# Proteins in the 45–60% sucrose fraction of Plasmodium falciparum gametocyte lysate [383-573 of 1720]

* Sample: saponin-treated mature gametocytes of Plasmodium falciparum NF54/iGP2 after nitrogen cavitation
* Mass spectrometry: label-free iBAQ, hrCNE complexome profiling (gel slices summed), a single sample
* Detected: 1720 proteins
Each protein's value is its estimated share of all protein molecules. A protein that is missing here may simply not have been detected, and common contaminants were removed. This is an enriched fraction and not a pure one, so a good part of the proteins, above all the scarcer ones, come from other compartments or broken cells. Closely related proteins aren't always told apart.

| rank | gene | protein | share (%) |
| --- | --- | --- | --- |
| 383 | PF3D7_0920500 | ADP-ribosylation factor, putative | 0.029 |
| 384 | PF3D7_0608500 | Proteasome subunit alpha type-2, putative | 0.028 |
| 385 | PF3D7_0501300 | Skeleton-binding protein 1 | 0.028 |
| 386 | PF3D7_0807500 | Proteasome subunit alpha type-6, putative | 0.028 |
| 387 | PF3D7_0608310 | Sorting assembly machinery 50 kDa subunit, putative | 0.028 |
| 388 | PF3D7_0617000 | Mitochondrial import receptor subunit TOM40, putative | 0.028 |
| 389 | PF3D7_0623500 | Superoxide dismutase | 0.028 |
| 390 | PF3D7_1461300 | 40S ribosomal protein S28e, putative | 0.028 |
| 391 | LAP | Leucine aminopeptidase | 0.028 |
| 392 | PF3D7_1426900 | Cytochrome b-c1 complex subunit 6 | 0.028 |
| 393 | PF3D7_0108000 | Proteasome subunit beta | 0.027 |
| 394 | PF3D7_1362300 | Calcium load-activated calcium channel | 0.027 |
| 395 | PF3D7_1348800 | E1-E2 ATPase, putative | 0.027 |
| 396 | PF3D7_0210000 | Secretory complex protein 61 gamma subunit | 0.027 |
| 397 | PF3D7_0903100 | Protein RER1 | 0.027 |
| 398 | PF3D7_1401400 | Early transcribed membrane protein 14.1 | 0.026 |
| 399 | PF3D7_1358800 | 40S ribosomal protein S15 | 0.026 |
| 400 | PF3D7_0807900 | Tyrosine--tRNA ligase | 0.026 |
| 401 | PF3D7_1105400 | 40S ribosomal protein S4 | 0.026 |
| 402 | PF3D7_0530200 | Phosphoenolpyruvate/phosphate translocator | 0.026 |
| 403 | PF3D7_1431700 | 60S ribosomal protein L14, putative | 0.026 |
| 404 | PF3D7_0915400 | Probable ATP-dependent 6-phosphofructokinase | 0.026 |
| 405 | PF3D7_1309100 | 60S ribosomal protein L24, putative | 0.026 |
| 406 | PF3D7_1133400 | Apical membrane antigen 1 | 0.025 |
| 407 | PF3D7_1410000 | ER membrane protein complex subunit 2 | 0.025 |
| 408 | PF3D7_1459800 | Bax inhibitor 1, putative | 0.025 |
| 409 | PF3D7_1004000 | 60S ribosomal protein L13, putative | 0.025 |
| 410 | PF3D7_1407200 | t-SNARE coiled-coil homology domain-containing protein | 0.025 |
| 411 | PF3D7_1015200.3 | Cysteine--tRNA ligase | 0.025 |
| 412 | PF3D7_0935900 | Ring-exported protein 1 | 0.025 |
| 413 | PF3D7_0501500 | Rhoptry-associated protein 3 | 0.025 |
| 414 | PF3D7_0206200 | Pantothenate transporter | 0.025 |
| 415 | PF3D7_1446900 | Glutaminyl-peptide cyclotransferase, putative | 0.024 |
| 416 | PF3D7_0824400 | Nucleoside transporter 2 | 0.024 |
| 417 | PF3D7_0936000 | Ring-exported protein 2 | 0.024 |
| 418 | PF3D7_1414800 | Small nuclear ribonucleoprotein-associated protein B, putative | 0.024 |
| 419 | PF3D7_1310500 | ER membrane protein complex subunit 7, putative | 0.024 |
| 420 | PF3D7_0920900 | U4/U6 snRNA-associated-splicing factor, putative | 0.024 |
| 421 | PF3D7_1453300 | Yos1-like protein, putative | 0.024 |
| 422 | PF3D7_1032900 | RNA polymerase II-associated protein 1, putative | 0.024 |
| 423 | PF3D7_0928100 | Enkurin domain-containing protein | 0.024 |
| 424 | PF3D7_0618500 | L-lactate dehydrogenase | 0.024 |
| 425 | PF3D7_1442300 | tRNA import protein tRIP | 0.024 |
| 426 | PF3D7_0923900 | Polyadenylate-binding protein 2, putative | 0.024 |
| 427 | PF3D7_1323600 | Uncharacterized protein | 0.023 |
| 428 | PF3D7_1404900 | Uncharacterized protein | 0.023 |
| 429 | PF3D7_1361700 | Cytochrome c oxidase subunit 2, putative | 0.023 |
| 430 | PF3D7_0614500 | 60S ribosomal protein L19 | 0.023 |
| 431 | PF3D7_1351400 | 60S ribosomal protein L17, putative | 0.023 |
| 432 | PF3D7_1454700 | 6-phosphogluconate dehydrogenase, decarboxylating | 0.023 |
| 433 | PF3D7_0515700 | Glideosome-associated protein 40, putative | 0.023 |
| 434 | PF3D7_0719600 | 60S ribosomal protein L11a, putative | 0.023 |
| 435 | LSM8 | U6 snRNA-associated Sm-like protein LSm8 | 0.023 |
| 436 | PF3D7_1103700 | Casein kinase II subunit beta | 0.023 |
| 437 | PF3D7_0109300 | Elongation of fatty acids protein | 0.023 |
| 438 | PF3D7_1102500 | PRESAN domain-containing protein | 0.023 |
| 439 | PF3D7_0519400 | 40S ribosomal protein S24 | 0.022 |
| 440 | PF3D7_0319600 | Elongation factor 1-delta, putative | 0.022 |
| 441 | PF3D7_0618600 | Rhomboid protease ROM10 | 0.022 |
| 442 | PF3D7_1123900 | Ribonucloprotein | 0.022 |
| 443 | PF3D7_0520300 | U6 snRNA-associated Sm-like protein LSm2 | 0.022 |
| 444 | PF3D7_1216300 | Signal recognition particle subunit SRP19 | 0.022 |
| 445 | PF3D7_0727400 | Proteasome subunit alpha type | 0.022 |
| 446 | PF3D7_1024800 | Exported protein 3 | 0.022 |
| 447 | PF3D7_0414300 | Rab5-interacting protein, putative | 0.022 |
| 448 | PF3D7_1104100 | Syntaxin, Qa-SNARE family | 0.022 |
| 449 | PF3D7_1116400 | Guanine nucleotide-exchange factor SEC12 | 0.022 |
| 450 | TRXR | Thioredoxin reductase | 0.022 |
| 451 | PF3D7_1460600 | Inner membrane complex sub-compartment protein 3 | 0.022 |
| 452 | PF3D7_0829200 | Prohibitin | 0.022 |
| 453 | PF3D7_1140400 | Uncharacterized protein | 0.022 |
| 454 | PF3D7_1460700 | 60S ribosomal protein L27 | 0.022 |
| 455 | PF3D7_1010300 | Succinate dehydrogenase subunit 4, putative | 0.022 |
| 456 | PF3D7_1353900 | Proteasome subunit alpha type | 0.022 |
| 457 | PF3D7_1342000 | 40S ribosomal protein S6 | 0.022 |
| 458 | PF3D7_1455400 | Hemolysin III | 0.022 |
| 459 | ISN1 | IMP-specific 5'-nucleotidase 1 | 0.021 |
| 460 | PF3D7_0310400 | TVN-junction protein 1 | 0.021 |
| 461 | RhopH2 | High molecular weight rhoptry protein 2 | 0.021 |
| 462 | PF3D7_0628300.1 | Choline/ethanolaminephosphotransferase, putative | 0.021 |
| 463 | PF3D7_0504900 | PPPDE domain-containing protein | 0.021 |
| 464 | PF3D7_1402300 | 26S proteasome regulatory subunit RPN6 | 0.021 |
| 465 | PF3D7_0605900 | Elongation of fatty acids protein | 0.02 |
| 466 | PF3D7_0312500 | Major facilitator superfamily-related transporter, putative | 0.02 |
| 467 | CDPK1 | Calcium-dependent protein kinase 1 | 0.02 |
| 468 | SERA5 | Serine-repeat antigen protein 5 | 0.02 |
| 469 | PF3D7_0821700 | 60S ribosomal protein L22, putative | 0.02 |
| 470 | pfsec23 | Protein transport protein SEC23 | 0.02 |
| 471 | PF3D7_0423700 | Early transcribed membrane protein 4 | 0.02 |
| 472 | PF3D7_0528700 | Peptidyl-prolyl cis-trans isomerase | 0.02 |
| 473 | PF3D7_1246800 | Signal recognition particle receptor subunit beta | 0.02 |
| 474 | PF3D7_0319900 | Uncharacterized protein | 0.02 |
| 475 | PF3D7_0219100 | Saccharopine dehydrogenase, putative | 0.02 |
| 476 | PF3D7_0417500.1 | Memo-like protein | 0.02 |
| 477 | PF3D7_1437700 | Succinyl-CoA ligase, putative | 0.02 |
| 478 | PF3D7_1238000 | COPI associated protein, putative | 0.02 |
| 479 | PF3D7_0306700 | ER membrane protein complex subunit 5, putative | 0.02 |
| 480 | PF3D7_1118200 | Heat shock protein 90, putative | 0.02 |
| 481 | PFF0160c | Dihydroorotate dehydrogenase (quinone), mitochondrial | 0.019 |
| 482 | PF3D7_0213700 | Protein FAM136A | 0.019 |
| 483 | PF3D7_1143400 | Eukaryotic translation initiation factor 4C | 0.019 |
| 484 | PF3D7_1437200 | Ribonucleoside-diphosphate reductase | 0.019 |
| 485 | PF3D7_0501000 | Uncharacterized protein | 0.019 |
| 486 | PF3D7_1450100 | Signal recognition particle 54 kDa protein | 0.019 |
| 487 | PF3D7_0524700 | Mitochondrial import receptor subunit TOM22, putative | 0.019 |
| 488 | PF3D7_0907700 | Proteasome activator 28 subunit beta, putative | 0.019 |
| 489 | PF3D7_1426100 | Nascent polypeptide-associated complex subunit beta | 0.019 |
| 490 | PF3D7_0908000 | Plasma membrane protein 1, putative | 0.019 |
| 491 | PF3D7_1248500 | Bax inhibitor 1, putative | 0.019 |
| 492 | PF3D7_1229400 | Macrophage migration inhibitory factor | 0.019 |
| 493 | PF3D7_0614300 | Major facilitator superfamily-related transporter, putative | 0.019 |
| 494 | PF3D7_0828000 | Rhomboid-like protease | 0.018 |
| 495 | PF3D7_1021400 | Transmembrane 9 superfamily member | 0.018 |
| 496 | MAL3P3.6 | T-complex protein 1 subunit eta | 0.018 |
| 497 | PF3D7_1404200 | Uncharacterized protein | 0.018 |
| 498 | PF3D7_1027800 | 60S ribosomal protein L3 | 0.018 |
| 499 | PF3D7_1353800 | Proteasome subunit alpha type | 0.018 |
| 500 | PF3D7_0803800 | Proteasome subunit beta | 0.018 |
| 501 | PF3D7_1136400 | Signal recognition particle subunit SRP72, putative | 0.018 |
| 502 | PF3D7_1439000 | Copper transport protein | 0.018 |
| 503 | PF3D7_0106100 | V-type proton ATPase subunit C | 0.018 |
| 504 | PF3D7_1142500 | 60S ribosomal protein L28 | 0.018 |
| 505 | PF3D7_0805000 | Alpha/beta hydrolase, putative | 0.018 |
| 506 | PF3D7_0802200 | 1-cys peroxiredoxin | 0.018 |
| 507 | PFE1445c | T-cell immunomodulatory protein homolog | 0.018 |
| 508 | PF3D7_1338200 | 60S ribosomal protein L6, putative | 0.018 |
| 509 | PF3D7_0621900 | Signal recognition particle subunit SRP68 | 0.018 |
| 510 | PF3D7_1323100 | 60S ribosomal protein L6, putative | 0.018 |
| 511 | PF3D7_1443900 | Heat shock protein 90, putative | 0.017 |
| 512 | PF3D7_1456300 | Uncharacterized protein | 0.017 |
| 513 | PF3D7_0618300 | 60S ribosomal protein L27a, putative | 0.017 |
| 514 | ACT2 | Actin-2 | 0.017 |
| 515 | PF3D7_0610400 | Histone H3 | 0.017 |
| 516 | PF3D7_0308000 | DNA polymerase delta small subunit, putative | 0.017 |
| 517 | PF3D7_0218500 | Small nuclear ribonucleoprotein Sm D2 | 0.017 |
| 518 | PF3D7_0104200 | StAR-related lipid transfer protein | 0.017 |
| 519 | PF3D7_1309800 | Myb-like domain-containing protein | 0.017 |
| 520 | PF3D7_1315500 | Uncharacterized protein | 0.017 |
| 521 | PF3D7_0716800 | Eukaryotic translation initiation factor 3 subunit I | 0.017 |
| 522 | TRX3 | Thioredoxin 3 | 0.017 |
| 523 | PF3D7_1328100 | Proteasome subunit beta | 0.017 |
| 524 | PF3D7_1143000 | Alpha/beta hydrolase, putative | 0.017 |
| 525 | PF3D7_1359400 | CUGBP Elav-like family member 1 | 0.017 |
| 526 | PF3D7_0102900 | Aspartate--tRNA ligase | 0.017 |
| 527 | CK1 | Casein kinase I | 0.017 |
| 528 | LSM4 | U6 snRNA-associated Sm-like protein LSm4 | 0.016 |
| 529 | PF3D7_1214900 | Uncharacterized protein | 0.016 |
| 530 | PF3D7_1104000 | Phenylalanine--tRNA ligase | 0.016 |
| 531 | PF3D7_0708800 | Heat shock protein 110 | 0.016 |
| 532 | PF3D7_0719200 | NIMA related kinase 4 | 0.016 |
| 533 | PF3D7_1130800 | Armadillo repeat protein PF16, putative | 0.016 |
| 534 | PF3D7_0819500 | DUF155 domain-containing protein | 0.016 |
| 535 | PF3D7_1437900 | HSP40, subfamily A | 0.016 |
| 536 | PF3D7_0935000 | U2 small nuclear ribonucleoprotein B, putative | 0.016 |
| 537 | PF3D7_0617300 | RRM domain-containing protein | 0.016 |
| 538 | PF3D7_0817500 | Histidine triad nucleotide-binding protein 1 | 0.016 |
| 539 | PF3D7_1234400 | Microgamete surface protein MiGS, putative | 0.016 |
| 540 | PF3D7_1414400 | Serine/threonine-protein phosphatase | 0.015 |
| 541 | PF3D7_1124700 | GrpE protein homolog | 0.015 |
| 542 | PF3D7_1361800 | Glideosome-associated connector | 0.015 |
| 543 | PF3D7_0715600 | GTP-binding translation elongation factor tu family protein, putative | 0.015 |
| 544 | PF3D7_1341200 | 60S ribosomal protein L18a | 0.015 |
| 545 | PF3D7_1442100 | Replication factor A protein 3, putative | 0.015 |
| 546 | PF3D7_1033200 | Early transcribed membrane protein 10.2 | 0.015 |
| 547 | PF3D7_1437000 | N-acetyltransferase, GNAT family, putative | 0.015 |
| 548 | MSP9 | Merozoite surface protein 9 | 0.015 |
| 549 | CDPK4 | Calcium-dependent protein kinase 4 | 0.015 |
| 550 | PF3D7_1340700 | Ras-related protein Rab-11B | 0.015 |
| 551 | SEY1 | Protein SEY1 homolog | 0.015 |
| 552 | PF3D7_1458100 | Protein PET117, putative | 0.015 |
| 553 | PF3D7_1357800 | T-complex protein 1 subunit delta | 0.015 |
| 554 | PF3D7_1116800 | Heat shock protein 101 | 0.015 |
| 555 | PF3D7_1360200 | ER membrane protein complex subunit 3 | 0.015 |
| 556 | PF3D7_1414300 | 60S ribosomal protein L10, putative | 0.015 |
| 557 | PF3D7_1317800 | 40S ribosomal protein S19 | 0.015 |
| 558 | PF3D7_1424400 | 60S ribosomal protein L7a | 0.015 |
| 559 | PF3D7_0209800 | ATP-dependent RNA helicase UAP56 | 0.014 |
| 560 | PF3D7_1034100 | Uncharacterized protein | 0.014 |
| 561 | PF3D7_0909800 | Small nuclear ribonucleoprotein Sm D3 | 0.014 |
| 562 | PF3D7_0715900 | Cation diffusion facilitator family protein, putative | 0.014 |
| 563 | PF3D7_0415900 | Ribosomal protein L15 | 0.014 |
| 564 | PF3D7_0717700 | Serine--tRNA ligase | 0.014 |
| 565 | PF3D7_0801400 | Uncharacterized protein | 0.014 |
| 566 | PF3D7_0317000 | Proteasome subunit alpha type-3, putative | 0.014 |
| 567 | PF3D7_0903900 | 60S ribosomal protein L32 | 0.014 |
| 568 | PF3D7_0414600 | Acylated pleckstrin-homology domain-containing protein, putative | 0.014 |
| 569 | PF3D7_0507100 | 60S ribosomal protein L4 | 0.014 |
| 570 | PF3D7_1249100 | THUMP domain-containing protein | 0.014 |
| 571 | PF3D7_1238100 | Calcyclin-binding protein | 0.014 |
| 572 | PF3D7_1412300 | Nuclear transport factor 2, putative | 0.014 |
| 573 | PF3D7_1447000 | 40S ribosomal protein S5 | 0.014 |